2-Aminoimidazole

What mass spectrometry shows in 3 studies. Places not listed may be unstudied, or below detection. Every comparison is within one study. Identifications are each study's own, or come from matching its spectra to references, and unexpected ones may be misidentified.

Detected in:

- xenograft tumor (Homo sapiens with Mus musculus): 1 study
- feces (Homo sapiens): 1 study
- feces (Mus musculus): 1 study